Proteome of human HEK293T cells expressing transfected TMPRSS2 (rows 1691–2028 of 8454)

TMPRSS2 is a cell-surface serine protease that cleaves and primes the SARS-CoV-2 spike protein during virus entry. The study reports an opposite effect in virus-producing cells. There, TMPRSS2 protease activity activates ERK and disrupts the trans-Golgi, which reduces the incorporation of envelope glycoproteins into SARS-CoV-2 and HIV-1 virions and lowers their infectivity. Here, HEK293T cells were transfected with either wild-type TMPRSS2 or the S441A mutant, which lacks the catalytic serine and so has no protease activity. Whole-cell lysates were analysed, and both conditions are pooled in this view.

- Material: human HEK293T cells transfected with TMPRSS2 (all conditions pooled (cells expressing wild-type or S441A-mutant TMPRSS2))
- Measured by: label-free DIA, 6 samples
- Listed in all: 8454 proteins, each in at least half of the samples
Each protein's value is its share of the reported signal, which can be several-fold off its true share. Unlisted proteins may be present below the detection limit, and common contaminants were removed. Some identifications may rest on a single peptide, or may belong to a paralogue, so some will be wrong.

1691. NUP85 – Nuclear pore complex protein Nup85 — 100 ppm
1692. DHX16 – Pre-mRNA-splicing factor ATP-dependent RNA helicase DHX16 — 100 ppm
1693. NMNAT1 – Nicotinamide/nicotinic acid mononucleotide adenylyltransferase 1 — 100 ppm
1694. DNAJC8 – DnaJ homolog subfamily C member 8 — 100 ppm
1695. HPF1 – Histone PARylation factor 1 — 100 ppm
1696. NDUFA9 – NADH dehydrogenase [ubiquinone] 1 alpha subcomplex subunit 9, mitochondrial — 100 ppm
1697. NECAP1 – Adaptin ear-binding coat-associated protein 1 — 100 ppm
1698. STAM – Signal transducing adapter molecule 1 — 100 ppm
1699. AAAS – Aladin — 100 ppm
1700. CAPZA1 – F-actin-capping protein subunit alpha-1 — 100 ppm
1701. KIF22 – Kinesin-like protein KIF22 — 100 ppm
1702. CTU1 – Cytoplasmic tRNA 2-thiolation protein 1 — 100 ppm
1703. PDE12 – 2',5'-phosphodiesterase 12 — 100 ppm
1704. OSTF1 – Osteoclast-stimulating factor 1 — 100 ppm
1705. TBC1D4 – TBC1 domain family member 4 — 100 ppm
1706. THOC2 – THO complex subunit 2 — 100 ppm
1707. GAR1 – H/ACA ribonucleoprotein complex subunit 1 — 100 ppm
1708. HDDC2 – 5'-deoxynucleotidase HDDC2 — 100 ppm
1709. NDUFA12 – NADH dehydrogenase [ubiquinone] 1 alpha subcomplex subunit 12 — 100 ppm
1710. FIBP – Acidic fibroblast growth factor intracellular-binding protein — 100 ppm
1711. DECR2 – Peroxisomal 2,4-dienoyl-CoA reductase [(3E)-enoyl-CoA-producing] — 100 ppm
1712. NUBP2 – Cytosolic Fe-S cluster assembly factor NUBP2 — 100 ppm
1713. PDLIM1 – PDZ and LIM domain protein 1 — 100 ppm
1714. DDX19B – ATP-dependent RNA helicase DDX19B — 100 ppm
1715. NDUFB9 – NADH dehydrogenase [ubiquinone] 1 beta subcomplex subunit 9 — 100 ppm
1716. DCAF1 – DDB1- and CUL4-associated factor 1 — 100 ppm
1717. NDUFB10 – NADH dehydrogenase [ubiquinone] 1 beta subcomplex subunit 10 — 100 ppm
1718. WTAP – Pre-mRNA-splicing regulator WTAP — 100 ppm
1719. MRPS18C – Small ribosomal subunit protein bS18m — 100 ppm
1720. POLR1D – DNA-directed RNA polymerases I and III subunit RPAC2 — 100 ppm
1721. ISG20L2 – Interferon-stimulated 20 kDa exonuclease-like 2 — 100 ppm
1722. WDR5 – WD repeat-containing protein 5 — 100 ppm
1723. PWP2 – Periodic tryptophan protein 2 homolog — 100 ppm
1724. GTF2F2 – General transcription factor IIF subunit 2 — 100 ppm
1725. NDUFS7 – NADH dehydrogenase [ubiquinone] iron-sulfur protein 7, mitochondrial — 100 ppm
1726. UQCR11 – Cytochrome b-c1 complex subunit 10 — 100 ppm
1727. SKIC8 – Superkiller complex protein 8 — 100 ppm
1728. MT2A/MT1E/MT1G/… – Metallothionein-2 — 100 ppm
1729. ORC3 – Origin recognition complex subunit 3 — 100 ppm
1730. TMPRSS2 – Transmembrane protease serine 2 — 100 ppm
1731. HIBCH – 3-hydroxyisobutyryl-CoA hydrolase, mitochondrial — 100 ppm
1732. RPA2 – Replication protein A 32 kDa subunit — 100 ppm
1733. CHCHD5 – Coiled-coil-helix-coiled-coil-helix domain-containing protein 5 — 100 ppm
1734. PIP4K2C – Phosphatidylinositol 5-phosphate 4-kinase type-2 gamma — 99 ppm
1735. THOC7 – THO complex subunit 7 — 99 ppm
1736. APOO – MICOS complex subunit MIC26 — 99 ppm
1737. ACAA2 – 3-ketoacyl-CoA thiolase, mitochondrial — 99 ppm
1738. PSMB7 – Proteasome subunit beta type-7 — 99 ppm
1739. BCKDHB – 2-oxoisovalerate dehydrogenase subunit beta, mitochondrial — 99 ppm
1740. SMIM20 – Small integral membrane protein 20 — 99 ppm
1741. GEMIN4 – Gem-associated protein 4 — 99 ppm
1742. SRPK1 – SRSF protein kinase 1 — 99 ppm
1743. TBL1XR1 – F-box-like/WD repeat-containing protein TBL1XR1 — 99 ppm
1744. LIN28B – Protein lin-28 homolog B — 99 ppm
1745. ANLN – Anillin — 99 ppm
1746. KYAT3 – Kynurenine--oxoglutarate transaminase 3 — 98 ppm
1747. RBM5 – RNA-binding protein 5 — 98 ppm
1748. TUBB3 – Tubulin beta-3 chain — 98 ppm
1749. HLA-B/HLA-A – HLA class I histocompatibility antigen, B alpha chain — 98 ppm
1750. EPB41L3 – Band 4.1-like protein 3 — 98 ppm
1751. DNTTIP2 – Deoxynucleotidyltransferase terminal-interacting protein 2 — 98 ppm
1752. NUDCD2 – NudC domain-containing protein 2 — 98 ppm
1753. WDR26 – WD repeat-containing protein 26 — 98 ppm
1754. IST1 – IST1 homolog — 98 ppm
1755. TIMELESS – Protein timeless homolog — 98 ppm
1756. CUL3 – Cullin-3 — 98 ppm
1757. MRPL38 – Large ribosomal subunit protein mL38 — 98 ppm
1758. PPIL3 – Peptidyl-prolyl cis-trans isomerase-like 3 — 98 ppm
1759. ZC3HAV1L – Zinc finger CCCH-type antiviral protein 1-like — 98 ppm
1760. TSN – Translin — 98 ppm
1761. CTBP1 – C-terminal-binding protein 1 — 98 ppm
1762. MYDGF – Myeloid-derived growth factor — 97 ppm
1763. PMPCA – Mitochondrial-processing peptidase subunit alpha — 97 ppm
1764. TAF9B – Transcription initiation factor TFIID subunit 9B — 97 ppm
1765. TOMM5 – Mitochondrial import receptor subunit TOM5 homolog — 97 ppm
1766. VIRMA – Protein virilizer homolog — 97 ppm
1767. PRKAA2 – 5'-AMP-activated protein kinase catalytic subunit alpha-2 — 97 ppm
1768. COPS7A – COP9 signalosome complex subunit 7a — 97 ppm
1769. RRP1 – Ribosomal RNA processing protein 1 homolog A — 97 ppm
1770. GLYR1 – Cytokine-like nuclear factor N-PAC — 97 ppm
1771. POLE – DNA polymerase epsilon catalytic subunit A — 97 ppm
1772. ISCA2 – Iron-sulfur cluster assembly 2 homolog, mitochondrial — 97 ppm
1773. CPVL – Probable serine carboxypeptidase CPVL — 96 ppm
1774. NFU1 – NFU1 iron-sulfur cluster scaffold homolog, mitochondrial — 96 ppm
1775. EDC3 – Enhancer of mRNA-decapping protein 3 — 96 ppm
1776. GK – Glycerol kinase — 96 ppm
1777. HAUS4 – HAUS augmin-like complex subunit 4 — 96 ppm
1778. RPP38 – Ribonuclease P protein subunit p38 — 96 ppm
1779. EEFSEC – Selenocysteine-specific elongation factor — 96 ppm
1780. MMS19 – MMS19 nucleotide excision repair protein homolog — 96 ppm
1781. RSL24D1 – Probable ribosome biogenesis protein RLP24 — 96 ppm
1782. DDX50 – ATP-dependent RNA helicase DDX50 — 96 ppm
1783. GPD1L – Glycerol-3-phosphate dehydrogenase 1-like protein — 96 ppm
1784. UBTF – Nucleolar transcription factor 1 — 95 ppm
1785. SNX5 – Sorting nexin-5 — 95 ppm
1786. NEFM – Neurofilament medium polypeptide — 95 ppm
1787. TNPO2 – Transportin-2 — 95 ppm
1788. RPP25 – Ribonuclease P protein subunit p25 — 95 ppm
1789. TKFC – Triokinase/FMN cyclase — 95 ppm
1790. ESYT1 – Extended synaptotagmin-1 — 95 ppm
1791. GRSF1 – G-rich sequence factor 1 — 95 ppm
1792. MRPS15 – Small ribosomal subunit protein uS15m — 95 ppm
1793. ENAH – Protein enabled homolog — 95 ppm
1794. MYO1C – Unconventional myosin-Ic — 95 ppm
1795. BRPF1 – Peregrin — 95 ppm
1796. CYRIB – CYFIP-related Rac1 interactor B — 95 ppm
1797. ARHGEF2 – Rho guanine nucleotide exchange factor 2 — 95 ppm
1798. BLVRB – Flavin reductase (NADPH) — 95 ppm
1799. SEC13 – Protein SEC13 homolog — 95 ppm
1800. DNAJC10 – DnaJ homolog subfamily C member 10 — 95 ppm
1801. FANCA – Fanconi anemia group A protein — 95 ppm
1802. APEH – Acylamino-acid-releasing enzyme — 95 ppm
1803. ROCK2 – Rho-associated protein kinase 2 — 95 ppm
1804. CNBP – CCHC-type zinc finger nucleic acid binding protein — 94 ppm
1805. ARPIN – Arpin — 94 ppm
1806. ALDH1L2 – Mitochondrial 10-formyltetrahydrofolate dehydrogenase — 94 ppm
1807. KLC1 – Kinesin light chain 1 — 94 ppm
1808. AUH – Methylglutaconyl-CoA hydratase, mitochondrial — 94 ppm
1809. PTPN11 – Tyrosine-protein phosphatase non-receptor type 11 — 94 ppm
1810. BYSL – Bystin — 94 ppm
1811. SH3GLB1 – Endophilin-B1 — 94 ppm
1812. CLTCL1 – Clathrin heavy chain 2 — 94 ppm
1813. DCTN4 – Dynactin subunit 4 — 94 ppm
1814. PIP4K2A – Phosphatidylinositol 5-phosphate 4-kinase type-2 alpha — 94 ppm
1815. VPS16 – Vacuolar protein sorting-associated protein 16 homolog — 94 ppm
1816. MIS12 – Protein MIS12 homolog — 94 ppm
1817. ZNHIT2 – Zinc finger HIT domain-containing protein 2 — 94 ppm
1818. DCP1A – mRNA-decapping enzyme 1A — 94 ppm
1819. PICALM – Phosphatidylinositol-binding clathrin assembly protein — 94 ppm
1820. MAP2K1 – Dual specificity mitogen-activated protein kinase kinase 1 — 94 ppm
1821. GALK1 – Galactokinase — 93 ppm
1822. BCCIP – BRCA2 and CDKN1A-interacting protein — 93 ppm
1823. AKR7A2 – Aflatoxin B1 aldehyde reductase member 2 — 93 ppm
1824. SH3BGRL2 – SH3 domain-binding glutamic acid-rich-like protein 2 — 93 ppm
1825. TSR2 – Pre-rRNA-processing protein TSR2 homolog — 93 ppm
1826. HSPBP1 – Hsp70-binding protein 1 — 93 ppm
1827. THOC3 – THO complex subunit 3 — 93 ppm
1828. ARMT1 – Damage-control phosphatase ARMT1 — 93 ppm
1829. MAVS – Mitochondrial antiviral-signaling protein — 93 ppm
1830. WDR48 – WD repeat-containing protein 48 — 93 ppm
1831. ARPC5L – Actin-related protein 2/3 complex subunit 5-like protein — 93 ppm
1832. HS1BP3 – HCLS1-binding protein 3 — 93 ppm
1833. GNE – Bifunctional UDP-N-acetylglucosamine 2-epimerase/N-acetylmannosamine kinase — 93 ppm
1834. SAR1B – Small COPII coat GTPase SAR1B — 93 ppm
1835. SNCA – Alpha-synuclein — 93 ppm
1836. RRP1B – Ribosomal RNA processing protein 1 homolog B — 93 ppm
1837. FKBP2 – Peptidyl-prolyl cis-trans isomerase FKBP2 — 93 ppm
1838. SEC24B – Protein transport protein Sec24B — 92 ppm
1839. TMEM167A – Protein kish-A — 92 ppm
1840. COPS5 – COP9 signalosome complex subunit 5 — 92 ppm
1841. LIN7C – Protein lin-7 homolog C — 92 ppm
1842. WIPF2 – WAS/WASL-interacting protein family member 2 — 92 ppm
1843. EIF2B1 – Translation initiation factor eIF2B subunit alpha — 92 ppm
1844. THOP1 – Thimet oligopeptidase — 92 ppm
1845. SURF4 – Surfeit locus protein 4 — 92 ppm
1846. CDC40 – Pre-mRNA-processing factor 17 — 92 ppm
1847. RPS6KB1 – Ribosomal protein S6 kinase beta-1 — 92 ppm
1848. SNX18 – Sorting nexin-18 — 92 ppm
1849. CPNE1 – Copine-1 — 92 ppm
1850. CALD1 – Caldesmon — 92 ppm
1851. SFXN2 – Sideroflexin-2 — 91 ppm
1852. SHMT1 – Serine hydroxymethyltransferase, cytosolic — 91 ppm
1853. MED23 – Mediator of RNA polymerase II transcription subunit 23 — 91 ppm
1854. APPL1 – DCC-interacting protein 13-alpha — 91 ppm
1855. MT-ATP8 – ATP synthase F(0) complex subunit 8 — 91 ppm
1856. TK1 – Thymidine kinase, cytosolic — 91 ppm
1857. EXOSC8 – Exosome complex component RRP43 — 91 ppm
1858. PYM1 – Partner of Y14 and mago — 91 ppm
1859. POLR2B – DNA-directed RNA polymerase II subunit RPB2 — 90 ppm
1860. RUFY1 – RUN and FYVE domain-containing protein 1 — 90 ppm
1861. JUP – Junction plakoglobin — 90 ppm
1862. GFM2 – Ribosome-releasing factor 2, mitochondrial — 90 ppm
1863. TFG – Protein TFG — 90 ppm
1864. SMARCE1 – SWI/SNF-related matrix-associated actin-dependent regulator of chromatin subfamily E member 1 — 90 ppm
1865. RNASEH2A – Ribonuclease H2 subunit A — 90 ppm
1866. DAZAP1 – DAZ-associated protein 1 — 90 ppm
1867. MAP2K6 – Dual specificity mitogen-activated protein kinase kinase 6 — 90 ppm
1868. SLC27A4 – Long-chain fatty acid transport protein 4 — 90 ppm
1869. MRPL20 – Large ribosomal subunit protein bL20m — 90 ppm
1870. CSNK1A1 – Casein kinase I isoform alpha — 90 ppm
1871. UBR7 – Putative E3 ubiquitin-protein ligase UBR7 — 90 ppm
1872. ACTR10 – Actin-related protein 10 — 90 ppm
1873. RPAP3 – RNA polymerase II-associated protein 3 — 90 ppm
1874. SAP18 – Histone deacetylase complex subunit SAP18 — 89 ppm
1875. SIN3A – Paired amphipathic helix protein Sin3a — 89 ppm
1876. SARM1 – NAD(+) hydrolase SARM1 — 89 ppm
1877. ANXA11 – Annexin A11 — 89 ppm
1878. NFRKB – Nuclear factor related to kappa-B-binding protein — 89 ppm
1879. PDS5A – Sister chromatid cohesion protein PDS5 homolog A — 89 ppm
1880. C15orf40 – UPF0235 protein C15orf40 — 89 ppm
1881. ANK3 – Ankyrin-3 — 89 ppm
1882. KGD4 – Alpha-ketoglutarate dehydrogenase component 4 — 89 ppm
1883. BZW1 – eIF5-mimic protein 2 — 89 ppm
1884. PSMG1 – Proteasome assembly chaperone 1 — 89 ppm
1885. WNK1 – Serine/threonine-protein kinase WNK1 — 89 ppm
1886. AP2A2 – AP-2 complex subunit alpha-2 — 89 ppm
1887. WASF2 – Actin-binding protein WASF2 — 89 ppm
1888. MTOR – Serine/threonine-protein kinase mTOR — 89 ppm
1889. MRPL53 – Large ribosomal subunit protein mL53 — 88 ppm
1890. MRPS28 – Small ribosomal subunit protein bS1m — 88 ppm
1891. ZCCHC3 – Zinc finger CCHC domain-containing protein 3 — 88 ppm
1892. UBE2D3/UBE2D2 – Ubiquitin-conjugating enzyme E2 D3 — 88 ppm
1893. EXOC6 – Exocyst complex component 6 — 88 ppm
1894. EZH2 – Histone-lysine N-methyltransferase EZH2 — 88 ppm
1895. PHAX – Phosphorylated adapter RNA export protein — 88 ppm
1896. VKORC1L1 – Vitamin K epoxide reductase complex subunit 1-like protein 1 — 88 ppm
1897. MPST – 3-mercaptopyruvate sulfurtransferase — 88 ppm
1898. AGPS – Alkyldihydroxyacetonephosphate synthase, peroxisomal — 88 ppm
1899. MT-ATP6 – ATP synthase F(0) complex subunit a — 88 ppm
1900. AHCTF1 – Protein ELYS — 88 ppm
1901. OSGEP – tRNA N6-adenosine threonylcarbamoyltransferase — 88 ppm
1902. FXN – Frataxin, mitochondrial — 88 ppm
1903. PAF1 – RNA polymerase II-associated factor 1 homolog — 88 ppm
1904. RNF20 – E3 ubiquitin-protein ligase BRE1A — 88 ppm
1905. SMAD5 – Mothers against decapentaplegic homolog 5 — 88 ppm
1906. TXNRD1 – Thioredoxin reductase 1, cytoplasmic — 87 ppm
1907. PUM3 – Pumilio homolog 3 — 87 ppm
1908. PQBP1 – Polyglutamine-binding protein 1 — 87 ppm
1909. ACAA1 – 3-ketoacyl-CoA thiolase, peroxisomal — 87 ppm
1910. UBE2V2 – Ubiquitin-conjugating enzyme E2 variant 2 — 87 ppm
1911. ETHE1 – Persulfide dioxygenase ETHE1, mitochondrial — 87 ppm
1912. FAM120A – Constitutive coactivator of PPAR-gamma-like protein 1 — 87 ppm
1913. ELAC2 – Zinc phosphodiesterase ELAC protein 2 — 87 ppm
1914. RAB6B – Ras-related protein Rab-6B — 87 ppm
1915. PRPF38A – Pre-mRNA-splicing factor 38A — 87 ppm
1916. RPRD2 – Regulation of nuclear pre-mRNA domain-containing protein 2 — 87 ppm
1917. ASH2L – Set1/Ash2 histone methyltransferase complex subunit ASH2 — 87 ppm
1918. BPTF – Nucleosome-remodeling factor subunit BPTF — 87 ppm
1919. NELFCD – Negative elongation factor C/D — 87 ppm
1920. ZNF703 – Zinc finger protein 703 — 87 ppm
1921. TAB1 – TGF-beta-activated kinase 1 and MAP3K7-binding protein 1 — 87 ppm
1922. DBNL – Drebrin-like protein — 87 ppm
1923. GSPT1 – Eukaryotic peptide chain release factor GTP-binding subunit ERF3A — 87 ppm
1924. ARMCX3 – Armadillo repeat-containing X-linked protein 3 — 87 ppm
1925. KDM1A – Lysine-specific histone demethylase 1A — 87 ppm
1926. ZNF598 – E3 ubiquitin-protein ligase ZNF598 — 87 ppm
1927. CTR9 – RNA polymerase-associated protein CTR9 homolog — 87 ppm
1928. USP11 – Ubiquitin carboxyl-terminal hydrolase 11 — 87 ppm
1929. SRC – Proto-oncogene tyrosine-protein kinase Src — 86 ppm
1930. NCAPH – Condensin complex subunit 2 — 86 ppm
1931. EXOC2 – Exocyst complex component 2 — 86 ppm
1932. TTC21A – Tetratricopeptide repeat protein 21A — 86 ppm
1933. NDUFS6 – NADH dehydrogenase [ubiquinone] iron-sulfur protein 6, mitochondrial — 86 ppm
1934. WDR11 – WD repeat-containing protein 11 — 86 ppm
1935. PIK3C3 – Phosphatidylinositol 3-kinase catalytic subunit type 3 — 86 ppm
1936. SNRNP40 – U5 small nuclear ribonucleoprotein 40 kDa protein — 86 ppm
1937. NUP214 – Nuclear pore complex protein Nup214 — 86 ppm
1938. HACD3 – Very-long-chain (3R)-3-hydroxyacyl-CoA dehydratase 3 — 86 ppm
1939. PRRC1 – Protein PRRC1 — 86 ppm
1940. TMCO1 – Calcium load-activated calcium channel — 86 ppm
1941. INTS11 – Integrator complex subunit 11 — 86 ppm
1942. L2HGDH – L-2-hydroxyglutarate dehydrogenase, mitochondrial — 86 ppm
1943. AP3B1 – AP-3 complex subunit beta-1 — 86 ppm
1944. INCENP – Inner centromere protein — 86 ppm
1945. STRBP – Spermatid perinuclear RNA-binding protein — 85 ppm
1946. SFXN4 – Sideroflexin-4 — 85 ppm
1947. MICOS13 – MICOS complex subunit MIC13 — 85 ppm
1948. CYFIP1 – Cytoplasmic FMR1-interacting protein 1 — 85 ppm
1949. PAPSS1 – Bifunctional 3'-phosphoadenosine 5'-phosphosulfate synthase 1 — 85 ppm
1950. PRKAG1 – 5'-AMP-activated protein kinase subunit gamma-1 — 85 ppm
1951. QDPR – Dihydropteridine reductase — 85 ppm
1952. RADX – RPA-related protein RADX — 85 ppm
1953. ALG5 – Dolichyl-phosphate beta-glucosyltransferase — 85 ppm
1954. MRPL3 – Large ribosomal subunit protein uL3m — 85 ppm
1955. COPE – Coatomer subunit epsilon — 85 ppm
1956. H1-6 – Histone H1t — 85 ppm
1957. IMP3 – U3 small nucleolar ribonucleoprotein protein IMP3 — 85 ppm
1958. OCRL – Inositol polyphosphate 5-phosphatase OCRL — 85 ppm
1959. POLR3F – DNA-directed RNA polymerase III subunit RPC6 — 85 ppm
1960. ARIH1 – E3 ubiquitin-protein ligase ARIH1 — 85 ppm
1961. FNTA – Protein farnesyltransferase/geranylgeranyltransferase type-1 subunit alpha — 84 ppm
1962. NSUN4 – 5-cytosine rRNA methyltransferase NSUN4 — 84 ppm
1963. RAB18 – Ras-related protein Rab-18 — 84 ppm
1964. PHC2 – Polyhomeotic-like protein 2 — 84 ppm
1965. TM9SF3 – Transmembrane 9 superfamily member 3 — 84 ppm
1966. SLC33A1 – Acetyl-coenzyme A transporter 1 — 84 ppm
1967. RNGTT – mRNA-capping enzyme — 84 ppm
1968. ZW10 – Centromere/kinetochore protein zw10 homolog — 84 ppm
1969. MYO6 – Unconventional myosin-VI — 84 ppm
1970. HSPA14 – Heat shock 70 kDa protein 14 — 84 ppm
1971. GPATCH4 – G patch domain-containing protein 4 — 84 ppm
1972. TBCD – Tubulin-specific chaperone D — 84 ppm
1973. DAG1 – Dystroglycan 1 — 84 ppm
1974. TBL2 – Transducin beta-like protein 2 — 84 ppm
1975. EPB41 – Protein 4.1 — 84 ppm
1976. ACADVL – Very long-chain specific acyl-CoA dehydrogenase, mitochondrial — 84 ppm
1977. FMR1 – Fragile X messenger ribonucleoprotein 1 — 84 ppm
1978. SCML2 – Sex comb on midleg-like protein 2 — 84 ppm
1979. STEEP1 – STING ER exit protein — 84 ppm
1980. ZNF24 – Zinc finger protein 24 — 84 ppm
1981. TERF2IP – Telomeric repeat-binding factor 2-interacting protein 1 — 84 ppm
1982. SLC25A10 – Mitochondrial dicarboxylate carrier — 84 ppm
1983. NELFE – Negative elongation factor E — 84 ppm
1984. COQ6 – Ubiquinone biosynthesis monooxygenase COQ6, mitochondrial — 84 ppm
1985. ARPC1B – Actin-related protein 2/3 complex subunit 1B — 84 ppm
1986. SSBP1 – Single-stranded DNA-binding protein, mitochondrial — 84 ppm
1987. PPIE – Peptidyl-prolyl cis-trans isomerase E — 84 ppm
1988. DDX56 – Probable ATP-dependent RNA helicase DDX56 — 84 ppm
1989. NAA50 – N-alpha-acetyltransferase 50 — 84 ppm
1990. HEXIM1 – Protein HEXIM1 — 84 ppm
1991. RRP9 – U3 small nucleolar RNA-interacting protein 2 — 84 ppm
1992. MRPL16 – Large ribosomal subunit protein uL16m — 83 ppm
1993. ME2 – NAD-dependent malic enzyme, mitochondrial — 83 ppm
1994. CA8 – Carbonic anhydrase-related protein — 83 ppm
1995. ABI1 – Abl interactor 1 — 83 ppm
1996. BRAT1 – Integrator complex assembly factor BRAT1 — 83 ppm
1997. WDR12 – Ribosome biogenesis protein WDR12 — 83 ppm
1998. YTHDF3 – YTH domain-containing family protein 3 — 83 ppm
1999. CNN2 – Calponin-2 — 83 ppm
2000. DMAP1 – DNA methyltransferase 1-associated protein 1 — 83 ppm
2001. PFDN4 – Prefoldin subunit 4 — 83 ppm
2002. GPS1 – COP9 signalosome complex subunit 1 — 83 ppm
2003. NT5DC2 – 5'-nucleotidase domain-containing protein 2 — 83 ppm
2004. ATG4C – Cysteine protease ATG4C — 83 ppm
2005. MINPP1 – Multiple inositol polyphosphate phosphatase 1 — 83 ppm
2006. RPS19BP1 – Active regulator of SIRT1 — 83 ppm
2007. CAST – Calpastatin — 83 ppm
2008. FANCD2 – Fanconi anemia group D2 protein — 83 ppm
2009. VPS35L – VPS35 endosomal protein-sorting factor-like — 82 ppm
2010. TRAPPC3 – Trafficking protein particle complex subunit 3 — 82 ppm
2011. GFPT1 – Glutamine--fructose-6-phosphate aminotransferase [isomerizing] 1 — 82 ppm
2012. LARP4B – La-related protein 4B — 82 ppm
2013. RNF25 – E3 ubiquitin-protein ligase RNF25 — 82 ppm
2014. LIG1 – DNA ligase 1 — 82 ppm
2015. CDC16 – Cell division cycle protein 16 homolog — 82 ppm
2016. H2BC12/H2BC12L/H2BC5/… – Histone H2B type 1-K — 82 ppm
2017. DCTD – Deoxycytidylate deaminase — 82 ppm
2018. SPC24 – Kinetochore protein Spc24 — 82 ppm
2019. CFAP298 – Cilia- and flagella-associated protein 298 — 82 ppm
2020. PEX19 – Peroxisomal biogenesis factor 19 — 82 ppm
2021. GLS – Glutaminase kidney isoform, mitochondrial — 82 ppm
2022. POLR2A – DNA-directed RNA polymerase II subunit RPB1 — 82 ppm
2023. DDX54 – ATP-dependent RNA helicase DDX54 — 81 ppm
2024. TBRG4 – FAST kinase domain-containing protein 4 — 81 ppm
2025. NIT1 – Deaminated glutathione amidase — 81 ppm
2026. HGS – Hepatocyte growth factor-regulated tyrosine kinase substrate — 81 ppm
2027. FLOT1 – Flotillin-1 — 81 ppm
2028. THUMPD1 – THUMP domain-containing protein 1 — 81 ppm